## SCO0169, CBS domain-containing protein in Streptomyces coelicolor

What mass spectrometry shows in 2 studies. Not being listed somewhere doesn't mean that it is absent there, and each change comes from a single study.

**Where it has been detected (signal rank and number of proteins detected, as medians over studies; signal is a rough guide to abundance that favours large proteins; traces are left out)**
- cultured cells  no. 1200 of 1700 (1 study)

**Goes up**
- strain 2H1I vs wild type [Streptomyces coelicolor colonies grown on SFM agar]: quantified only in 2H1I (n=3)
- strain 8H1B vs wild type [Streptomyces coelicolor colonies grown on SFM agar]: quantified only in 8H1B (n=3)
- strain 9H1B vs wild type [Streptomyces coelicolor colonies grown on SFM agar]: quantified only in 9H1B (n=3)